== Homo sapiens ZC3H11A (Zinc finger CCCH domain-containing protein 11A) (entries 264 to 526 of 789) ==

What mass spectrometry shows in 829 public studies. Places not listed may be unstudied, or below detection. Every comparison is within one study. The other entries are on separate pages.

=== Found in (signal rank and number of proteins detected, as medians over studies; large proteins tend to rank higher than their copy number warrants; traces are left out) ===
  cervical squamous cell carcinoma cells — no. 2300 of 6300 (1 study)
  ovarian tumor — no. 2400 of 7300 (3 studies, 2200 to 3600)
  proximal tubular epithelial cells — no. 2300 of 6400 (1 study)
  foreskin fibroblasts — no. 2400 of 7200 (1 study)
  medulloblastoma — no. 2500 of 7700 (2 studies, 2200 to 2800)
  Patu-T cells — no. 1500 of 2800 (1 study)
  iPS cells — no. 1800 of 3800 (4 studies, 1100 to 2100)
  HCT116 cells — no. 2200 of 5800 (23 studies, middle half 1800 to 2600)
  LM3 cells — no. 2100 of 5300 (1 study)
  skin fibroblasts — no. 2000 of 4900 (4 studies, 1500 to 3100)
  PeTa cells — no. 1800 of 3700 (1 study)
  T cells — no. 2000 of 4600 (4 studies, 1500 to 2900)
  CaOV3 cells — no. 2100 of 5000 (1 study)
  MOLT-16 cells — no. 1700 of 3400 (1 study)
  GSC456 glioblastoma stem cells — no. 2400 of 7000 (1 study)
  VCaP cells — no. 2400 of 7100 (1 study)
  MCF7 and T47D cells — no. 2500 of 7400 (1 study)
  MV4-11 cells — no. 2300 of 6300 (6 studies, 1800 to 3700)
  retinal pigment epithelium — no. 2500 of 7100 (1 study)
  HSB-2 cells — no. 1700 of 3300 (1 study)
  Hs 578T cells — no. 2200 of 5600 (2 studies, 2000 to 2400)
  Caco-2 cells — no. 2300 of 6000 (4 studies, 1200 to 2900)
  HepG2 cells — no. 2300 of 6400 (18 studies, middle half 1900 to 2700)
  bronchial epithelial cells (Homo sapiens with Severe acute respiratory syndrome coronavirus 2) — no. 2100 of 5400 (1 study)
  BE(2)-C cells — no. 2500 of 7400 (1 study)
  ARPE-19 cells — no. 2400 of 6600 (2 studies, 1500 to 3200)
  metastatic pancreatic ductal adenocarcinoma tumor — no. 2500 of 7000 (1 study)
  A549 cells — no. 2400 of 6700 (18 studies, middle half 1800 to 3100)
  KM12C cells — no. 2400 of 6800 (1 study)
  lentoid bodies — no. 2700 of 8700 (1 study)
  lung — no. 2400 of 6700 (2 studies, 2400 to 2500)
  peripheral blood mononuclear cells — no. 2400 of 6300 (3 studies, 1300 to 3600)
  MNT-1 cells — no. 2300 of 5800 (2 studies, 2200 to 2300)
  DLD-1 cells — no. 1800 of 3800 (9 studies, middle half 1800 to 2400)
  SK-OV-3 cells — no. 2000 of 4400 (4 studies, 1700 to 3100)
  SaOS-2 cells — no. 2200 of 5400 (2 studies, 990 to 3400)
  Panc-1 cells — no. 2400 of 6600 (5 studies, 1500 to 2900)
  mobilized peripheral blood CD34+ cells — no. 2700 of 8300 (1 study)
  A375 cells — no. 2300 of 6100 (11 studies, middle half 1700 to 2900)
  SUIT-2 cells — no. 1500 of 2500 (1 study)
  A673 cells — no. 2300 of 5900 (2 studies, 2000 to 2700)
  glioma stem cells — no. 2800 of 8500 (2 studies)
  SW1463 cells — no. 2800 of 8600 (1 study)
  A549 cells (Homo sapiens with Human adenovirus C serotype 5) — no. 2300 of 5600 (1 study)
  CD4+CCR6+ T cells — no. 2100 of 5000 (1 study)
  HFFF2 cells — no. 2500 of 6700 (1 study)
  CCRF-CEM cells — no. 1800 of 3600 (1 study)
  memory T cells — no. 2300 of 5500 (1 study)
  THP-1 cells (Homo sapiens with Semliki Forest virus) — no. 2200 of 4900 (1 study)
  CHME3 cells — no. 1900 of 3800 (1 study)
  LPS141 cells — no. 2500 of 6600 (1 study)
  A549 cells (Homo sapiens with Influenza B virus) — no. 2300 of 5300 (1 study)
  leukemic stem/progenitor cells — no. 2700 of 7800 (1 study)
  kidney tubules — no. 2200 of 5000 (1 study)
  A549 cells (Homo sapiens with Influenza A virus) — no. 2600 of 7100 (4 studies, 1100 to 3300)
  ALL-SIL cells — no. 1800 of 3300 (1 study)
  Burkitt lymphoma tumor — no. 2200 of 4900 (1 study)
  OV81.2 cells — no. 2700 of 7200 (1 study)
  chronic lymphocytic leukemia cells — no. 1900 of 3800 (3 studies, 1600 to 2700)
  medulloblastoma tumor — no. 2900 of 8300 (1 study)
  HFF-1 cells (Homo sapiens with Human betaherpesvirus 5) — no. 2200 of 5100 (1 study)
  stem cell-derived islets — no. 2200 of 4700 (1 study)
  Caco-2 cells (Homo sapiens with Severe acute respiratory syndrome coronavirus 2) — no. 2200 of 5100 (4 studies, 1900 to 2900)
  BLM cells — no. 2800 of 7700 (1 study)
  WM239A cells — no. 2700 of 7200 (1 study)
  HMC3 cells — no. 2900 of 8100 (2 studies, 2500 to 3200)
  H1299 cells — no. 2700 of 7300 (3 studies, 2600 to 4200)
  induced regulatory T cells — no. 1900 of 3500 (1 study)
  A549-ACE2 cells (Homo sapiens with Severe acute respiratory syndrome-related coronavirus) — no. 2200 of 4800 (1 study)
  kidney tubular epithelial cells — no. 3100 of 9200 (1 study)
  CD8+ T cells — no. 1700 of 2600 (1 study)
  mesangial cells — no. 2700 of 6800 (1 study)
  MDA-MB-231 cells — no. 2400 of 5700 (23 studies, middle half 2000 to 2800)
  iPSC-derived cardiomyocytes — no. 2500 of 6100 (4 studies, 1500 to 3800)
  LOUCY cells — no. 2000 of 3600 (1 study)
  Huh1 cells — no. 2500 of 5900 (2 studies, 2100 to 2900)
  HFFF-TERT fibroblasts (Homo sapiens with Vaccinia virus) — no. 2700 of 6900 (2 studies, 1600 to 3900)
  A431 cells — no. 2900 of 8000 (2 studies, 2600 to 3300)
  activated CD4+ T cells — no. 1900 of 3400 (1 study)
  choroid plexus organoids — no. 2600 of 6300 (1 study)
  HGEK-16 gingival keratinocytes — no. 1800 of 3100 (1 study)
  HFFF-TERT fibroblasts — no. 2800 of 6900 (2 studies, 1600 to 3900)
  PNT1A cells — no. 2400 of 5300 (1 study)
  RH36 cells — no. 2200 of 4300 (1 study)
  EBC-1 cells — no. 2800 of 7100 (1 study)
  cerebral organoids — no. 2700 of 6500 (6 studies, 1800 to 3600)
  MEG-01 cells — no. 2900 of 7300 (2 studies, 2400 to 3400)
  myotubes — no. 2300 of 4800 (1 study)
  bronchial epithelial cells — no. 2500 of 5500 (1 study)
  H9 embryonic stem cells — no. 2300 of 4600 (1 study)
  LNCaP cells — no. 2600 of 6000 (7 studies, 320 to 3700)
  PEER cells — no. 2000 of 3400 (1 study)
  iPSC-derived cardiomyocyte differentiation culture — no. 2200 of 4400 (1 study)
  PC-3 cells — no. 2800 of 6600 (6 studies, 1700 to 3300)
  dentate gyrus — no. 2400 of 4900 (1 study)
  thymus — no. 1900 of 3100 (1 study)
  RPTEC/TERT1 cells — no. 2200 of 4000 (1 study)
  transplanted colon organoids — no. 2400 of 4700 (1 study)
  pluripotent stem cells — no. 2600 of 5600 (1 study)
  monocytes — no. 2200 of 3900 (1 study)
  HFF-1 cells — no. 3000 of 7200 (2 studies, 2600 to 3400)
  KARPAS-45 cells — no. 2000 of 3400 (1 study)
  ChiPS4 cells — no. 2200 of 3900 (1 study)
  HCT-15 cells — no. 2700 of 5900 (2 studies, 1500 to 3900)
  epidermis — no. 1800 of 2600 (1 study)
  NCI-H1975 cells — no. 3200 of 7900 (1 study)
  breast — no. 2900 of 6600 (2 studies, 1200 to 4500)
  mammary xenograft tumor (Homo sapiens with Mus musculus) — no. 3200 of 8100 (1 study)
  HEK293T cells (Homo sapiens with Severe acute respiratory syndrome coronavirus 2) — no. 2600 of 5200 (1 study)
  A-498 cells — no. 3100 of 7400 (1 study)
  HEL cells — no. 2700 of 5500 (1 study)
  T47D cells — no. 2700 of 5700 (4 studies, 1000 to 3200)
  Huh7 xenograft tumor (Homo sapiens with Mus musculus) — no. 2400 of 4400 (1 study)
  Ewing sarcoma cells — no. 3100 of 7300 (1 study)
  A431/CCKBR cells — no. 2200 of 3500 (1 study)
  U-87 MG cells — no. 3200 of 7900 (2 studies, 2600 to 3900)
  C-28/I2 cells — no. 2300 of 3800 (1 study)
  hCMEC/D3 cells — no. 2700 of 5500 (2 studies, 1800 to 3700)
  SQ20B cells — no. 2100 of 3200 (1 study)
  CuFi-5 cells — no. 2300 of 3700 (1 study)
  cancer-associated fibroblasts — no. 3100 of 6700 (2 studies, 2600 to 3500)
  H441 cells — no. 3200 of 7600 (3 studies, 600 to 3500)
  KM12SM cells — no. 3100 of 6700 (1 study)
  cartilage chondrocytes — no. 2100 of 3100 (1 study)
  cultured breast cell line — no. 3100 of 6900 (1 study)
  mammary epithelial and breast cancer cell lines — no. 2500 of 4300 (1 study)
  iPSC-derived astrocytes (Homo sapiens with JC polyomavirus) — no. 3300 of 7600 (1 study)
  SW48 cells — no. 2200 of 3400 (1 study)
  hTERT RPE-1 cells — no. 3300 of 7800 (2 studies, 2600 to 4100)
  OE33 cells — no. 2800 of 5500 (1 study)
  iPSC-derived midbrain progenitor cells — no. 3100 of 6700 (1 study)
  iPSC-derived macrophages — no. 3200 of 7200 (2 studies, 2800 to 3700)
  143B cells — no. 2600 of 4500 (1 study)
  brainstem organoids — no. 2100 of 3000 (1 study)
  DU145 cells — no. 3000 of 6200 (2 studies, 2900 to 3100)
  skin — no. 2700 of 5000 (2 studies, 2400 to 3000)
  tonsil — no. 2700 of 5000 (1 study)
  pluripotent stem cell-derived neurons — no. 2500 of 4100 (1 study)
  pancreatic cancer cell lines — no. 2300 of 3500 (1 study)
  glioblastoma cells — no. 3600 of 8700 (2 studies, 2600 to 4600)
  intermediate monocytes — no. 2500 of 4100 (1 study)
  low-grade serous ovarian carcinoma cell lines — no. 2900 of 5500 (1 study)
  telencephalic organoids — no. 3000 of 5900 (1 study)
  pancreatic stroma — no. 2800 of 5300 (1 study)
  iPSC-derived microglia — no. 3200 of 6700 (2 studies, 2500 to 3900)
  CD4+ CAR-T cells — no. 2800 of 5100 (1 study)
  liver sinusoidal endothelial cells — no. 3200 of 6800 (1 study)
  HGEK-16 gingival keratinocytes (Homo sapiens with Aggregatibacter aphrophilus) — no. 2300 of 3300 (1 study)
  dental pulp stem cells — no. 2600 of 4400 (1 study)
  colon goblet cells — no. 3200 of 6800 (1 study)
  esophagus — no. 3000 of 5900 (2 studies, 2500 to 3600)
  ECRF24 cells — no. 2300 of 3300 (1 study)
  articular chondrocytes — no. 3400 of 7200 (1 study)
  NCI-H292 cells — no. 3100 of 6000 (1 study)
  bone marrow plasma cells — no. 2500 of 3900 (1 study)
  A375R cells — no. 3000 of 5600 (1 study)
  LNCaP AI cells — no. 3300 of 6700 (1 study)
  AC16 cells — no. 3200 of 6500 (2 studies, 2700 to 3800)
  pancreatic islets — no. 2900 of 5200 (2 studies, 2200 to 3700)
  dermal fibroblasts — no. 3200 of 6200 (4 studies, 1900 to 4900)
  NCI-H2030 cells — no. 3200 of 6200 (1 study)
  2-cell embryo — no. 3200 of 6100 (1 study)
  neutrophils — no. 2600 of 4100 (2 studies, 2200 to 3000)
  ACHN cells — no. 2400 of 3400 (1 study)
  breast tumor — no. 2900 of 4900 (3 studies, 1900 to 3000)
  MelJuSo cells — no. 3400 of 6700 (1 study)
  ovarian carcinoma — no. 2700 of 4400 (1 study)
  fibroblasts (Homo sapiens with human cytomegalovirus) — no. 3400 of 6600 (1 study)
  hepatocytes — no. 3000 of 5200 (2 studies, 2800 to 3200)
  heart left ventricle — no. 3100 of 5500 (1 study)
  HepAD38 cells — no. 2800 of 4400 (1 study)
  MKL-1 cells (Homo sapiens with Merkel cell polyomavirus) — no. 2600 of 3900 (1 study)
  valve interstitial cells — no. 3600 of 7600 (1 study)
  skin-derived mast cells — no. 2700 of 4100 (1 study)
  SK-N-BE(2)-C cells — no. 2900 of 4700 (1 study)
  DAOY cells — no. 3200 of 5900 (2 studies, 2600 to 3800)
  WaGa cells (Homo sapiens with Merkel cell polyomavirus) — no. 2700 of 4200 (1 study)
  astrocytes (Homo sapiens with Human immunodeficiency virus 1 with Severe acute respiratory syndrome coronavirus 2) — no. 3100 of 5600 (1 study)
  BT40 cells — no. 2900 of 4600 (1 study)
  colorectal adenoma — no. 3100 of 5200 (2 studies, 2900 to 3300)
  midbrain organoids — no. 3400 of 6300 (1 study)
  vertebra — no. 3200 of 5700 (1 study)
  astrocytes (Homo sapiens with Severe acute respiratory syndrome coronavirus 2) — no. 3200 of 5600 (1 study)
  colon — no. 3000 of 4800 (1 study)
  blood neutrophils — no. 2900 of 4500 (2 studies, 2700 to 3000)
  N/TERT keratinocytes — no. 3000 of 4700 (1 study)
  kidney cortex — no. 3400 of 6200 (1 study)
  GAMG cells — no. 3600 of 7000 (2 studies, 3200 to 4100)
  iPSC-derived dopaminergic neurons — no. 4100 of 8800 (1 study)
  trophoblast stem cells — no. 3200 of 5200 (2 studies, 2500 to 3900)
  pancreatic tumor — no. 3900 of 7600 (1 study)
  synovial membrane — no. 3700 of 7000 (1 study)
  iPSC-derived endothelial cells — no. 3600 of 6700 (1 study)
  prostate cancer organoids — no. 3700 of 7100 (1 study)
  cortical organoids — no. 3100 of 4800 (1 study)
  pericytes (Homo sapiens with Severe acute respiratory syndrome coronavirus 2) — no. 3600 of 6500 (1 study)
  keratinocytes — no. 2900 of 4400 (2 studies, 2600 to 3300)
  umbilical vein endothelial cells — no. 3400 of 5900 (2 studies, 3200 to 3600)
  OKF6/TERT1 cells — no. 2900 of 4100 (1 study)
  U251 cells — no. 3700 of 6600 (2 studies, 3600 to 3800)
  A1847 cells — no. 3000 of 4400 (1 study)
  brain microvascular endothelial cells — no. 3700 of 6500 (2 studies, 3100 to 4300)
  Capan-2 cells — no. 3200 of 4900 (1 study)
  exocrine pancreas — no. 3800 of 6700 (1 study)
  MRC-5 cells — no. 3200 of 4700 (2 studies, 2400 to 3900)
  pericytes (Homo sapiens with Human immunodeficiency virus 1 with Severe acute respiratory syndrome coronavirus 2) — no. 3700 of 6500 (1 study)
  SCaBER cells — no. 3400 of 5400 (1 study)
  placenta barrier model — no. 3900 of 7000 (1 study)
  IMR-90 cells — no. 4000 of 7500 (1 study)
  HBEC3-KT cells — no. 3200 of 4600 (1 study)
  astrocytes — no. 3500 of 5600 (1 study)
  melanoma — no. 4000 of 7400 (2 studies, 3200 to 4800)
  iPSC-derived astrocytes — no. 3900 of 6900 (3 studies, 3600 to 4100)
  granulosa cells — no. 3600 of 5700 (1 study)
  HPAF-II cells — no. 3300 of 4900 (1 study)
  colorectal tumor — no. 3700 of 6100 (3 studies, 2800 to 4400)
  HUVEC — no. 4100 of 7500 (4 studies, 2300 to 4200)
  DKFZ-BT40 cells — no. 3600 of 5600 (1 study)
  H4 cells — no. 3400 of 5100 (1 study)
  anterior lens capsule — no. 3500 of 5500 (1 study)
  endothelial colony forming cells — no. 4400 of 8300 (1 study)
  brain endothelial cells — no. 4500 of 8500 (1 study)
  DKFZ-BT66 cells — no. 3700 of 5700 (1 study)
  EGI-1 cells — no. 3700 of 5800 (1 study)
  aortic endothelial cells — no. 4500 of 8600 (1 study)
  jejunal enterocytes — no. 3900 of 6200 (1 study)
  iPSC-derived myoblasts — no. 3800 of 5700 (1 study)
  MRC-5 cells (Homo sapiens with Simian adenovirus Y25 with Severe acute respiratory syndrome coronavirus 2) — no. 3800 of 5900 (1 study)
  pericytes — no. 4100 of 6500 (1 study)
  cholangiocytes — no. 4400 of 7500 (1 study)
  soleus muscle — no. 3800 of 5800 (1 study)
  jejunal mucosa — no. 4100 of 6400 (1 study)
  enteroids — no. 4000 of 6300 (1 study)
  kidney endothelial cells — no. 4700 of 8500 (1 study)
  liver endothelial cells — no. 4700 of 8400 (1 study)
  BJ-5ta cells — no. 4200 of 6400 (1 study)
  head and neck squamous cell carcinoma tumor — no. 5000 of 9200 (1 study)
  lung endothelial cells — no. 4800 of 8500 (1 study)
  exocrine pancreas parenchyma — no. 4000 of 5900 (1 study)
  intestinal organoid monolayers (Homo sapiens with microbial community) — no. 4200 of 6300 (1 study)
  cardiac endothelial cells — no. 4900 of 8400 (1 study)
  prefrontal cortex — no. 4900 of 8500 (1 study)
  germinal vesicle oocytes — no. 4200 of 6000 (1 study)
  blood outgrowth endothelial cells — no. 4900 of 8300 (1 study)
  cardiac organoids — no. 4500 of 6600 (1 study)
  patient-derived tumoroids — no. 4500 of 6600 (1 study)
  microglia — no. 4800 of 7200 (1 study)

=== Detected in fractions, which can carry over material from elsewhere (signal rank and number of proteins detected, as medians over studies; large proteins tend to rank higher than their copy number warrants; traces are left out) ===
  Huh7 cells, nucleus — no. 390 of 4200 (1 study)
  HEK293F cells, nucleus — no. 500 of 5100 (1 study)
  HAP1 cells, nucleus — no. 350 of 2400 (1 study)
  U2OS cells, chromatin — no. 450 of 3600 (2 studies, 430 to 480)
  HEK293 cells, chromatin — no. 520 of 4500 (1 study)
  KBM-7 cells, chromatin — no. 480 of 3200 (1 study)
  REH cells, nucleus — no. 370 of 1400 (1 study)
  AMO-1 cells, cell surface — no. 600 of 3300 (1 study)
  HEK293 cells, Sarkosyl-soluble fraction — no. 620 of 3300 (1 study)
  fibroblasts, nucleus — no. 900 of 6600 (1 study)
  RPE1 cells, chromatin — no. 760 of 4600 (1 study)
  K562 cells, NP-40-soluble fraction — no. 820 of 5400 (1 study)
  fibroblasts, nucleus (Homo sapiens with Murine respirovirus) — no. 920 of 6600 (1 study)
  HEK293T cells, microsomes — no. 1000 of 6400 (1 study)
  HEK293 cells, nucleoplasm — no. 800 of 3700 (2 studies, 470 to 1100)
  U2OS cells, nucleus — no. 740 of 3100 (1 study)